Title: Rattus norvegicus Embigin (Emb)

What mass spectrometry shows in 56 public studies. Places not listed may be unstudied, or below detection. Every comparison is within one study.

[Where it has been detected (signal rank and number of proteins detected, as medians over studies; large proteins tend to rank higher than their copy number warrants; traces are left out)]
blood	no. 33 of 1400 (1 study)
cultured neuronal cells	no. 120 of 6300 (1 study)
heart primordium	no. 240 of 7200 (1 study)
PC12 cells	no. 600 of 3600 (1 study)
thymus	no. 680 of 3800 (1 study)
RCS cells	no. 810 of 3400 (1 study)
primitive heart tube	no. 1300 of 7100 (1 study)
Sertoli cells	no. 1000 of 4400 (1 study)
spleen	no. 840 of 2600 (1 study)
spinal cord	no. 1200 of 5500 (4 studies, 380 to 1900)
NR8383 cells	no. 1400 of 6000 (1 study)
astrocytes	no. 1100 of 3700 (1 study)
testis	no. 1100 of 3000 (4 studies, 840 to 1500)
bone marrow mesenchymal stromal cells	no. 1800 of 7300 (1 study)
biotube graft	no. 820 of 1600 (1 study)
R28 cells	no. 1500 of 4200 (1 study)
spermatocytes	no. 1500 of 4300 (1 study)
kidney	no. 1700 of 5100 (5 studies, 1300 to 4500)
trigeminal ganglion	no. 1700 of 4800 (1 study)
brain	no. 1400 of 3200 (6 studies, 1200 to 2200)
lateral septum	no. 1600 of 3800 (1 study)
kidney tubules	no. 2100 of 5900 (1 study)
spermatids	no. 1800 of 4200 (1 study)
lung	no. 2100 of 5100 (3 studies, 1900 to 4200)
glomerulus	no. 2400 of 6200 (1 study)
hippocampus	no. 2100 of 4600 (6 studies, 1900 to 3500)
INS-1 832/13 cells	no. 1900 of 3200 (1 study)
neocortex	no. 2000 of 3300 (1 study)
heart left ventricle	no. 2200 of 3900 (1 study)
right atrium	no. 2800 of 5700 (1 study)
heart	no. 2500 of 4600 (3 studies, 1300 to 2700)
prostate	no. 2300 of 3900 (1 study)
frontal cortex	no. 2900 of 5800 (2 studies, 1300 to 4500)
medial prefrontal cortex	no. 2600 of 4500 (1 study)
INS-1 cells	no. 2800 of 5000 (1 study)
left atrium	no. 3000 of 5600 (1 study)
cardiomyocytes	no. 3000 of 5500 (1 study)
neurointermediate lobe of pituitary	no. 3600 of 7400 (2 studies, 3500 to 3700)
INS-1E cells	no. 4400 of 10000 (1 study)
right ventricle	no. 3200 of 5300 (1 study)
left ventricle	no. 3700 of 5400 (1 study)

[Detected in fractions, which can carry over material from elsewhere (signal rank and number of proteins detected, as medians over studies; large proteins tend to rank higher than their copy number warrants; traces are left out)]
cortical neurons, cell surface	no. 40 of 830 (1 study)
PC12 cells, culture medium	no. 200 of 1600 (2 studies, 180 to 230)
cultured neuronal cells, culture medium	no. 450 of 2900 (1 study)
L6 myoblasts, membranes	no. 1100 of 6200 (1 study)
hippocampus, synaptoneurosomes	no. 960 of 3800 (1 study)

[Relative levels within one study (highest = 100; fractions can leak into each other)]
testis 100, spleen 79, brain 48, kidney 43, down to heart 15
testis 100, kidney 93, lung 56

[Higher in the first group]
angiotumoroid (tumor cells plus microvascular fragments) vs microvascular fragment spheroid — angiotumoroids of primary rat breast tumor cells co-cultured with adipose-derived microvascular fragments in low-attachment culture vs spheroids of rat adipose-derived microvascular fragments grown in low-attachment culture — 1.7-fold (n=4)
NHE6 knockout vs wild type — hippocampus of 8.5-month-old male rats — 1.4-fold (n=7)
3 h after oleic acid vs before treatment — lung tissue of rats — 2.9-fold (n=3)
10 µg/ml Poly(I:C) vs untreated — rat NR8383 alveolar macrophage cells — 2.2-fold (n=3)
15 µg/ml Poly(I:C) vs untreated — rat NR8383 alveolar macrophage cells — 2.5-fold (n=3)

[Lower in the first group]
thapsigargin 200 nM (16 h) vs untreated — rat INS-1E insulinoma cells — 2-fold (n=2)
thapsigargin 200 nM (24 h) vs untreated — rat INS-1E insulinoma cells — 2.2-fold (n=2)
3 days of differentiation vs undifferentiated myoblasts — membrane-enriched fraction of rat L6 myoblast cell line differentiated into myotubes — 1.5-fold (n=3)
7-day myotubes vs undifferentiated myoblasts — membrane-enriched fraction of rat L6 myoblast cell line differentiated into myotubes — 1.6-fold (n=3)

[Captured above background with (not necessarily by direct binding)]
UV crosslinking vs no UV, after pacSph labelling — streptavidin pull-downs of pacSph-labelled sphingolipid-protein complexes from Sgpl1-knockout rat Ins1E cells — 8.9-fold (n=4, technical repeats)

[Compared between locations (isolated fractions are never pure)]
nucleus vs total lysate — Rattus norvegicus INS-1E cells — 1.7-fold higher (n=3)
kidney vs lung — Rattus norvegicus — 2.9-fold higher (n=8, technical repeats)
left atrium vs left ventricle — heart tissue of rats — 2.4-fold higher (n=3)
liver vs brain — Rattus norvegicus — 7.1-fold lower (n=8, technical repeats)
testis vs liver, both fresh frozen — Rattus norvegicus — 8.9-fold higher (n=4)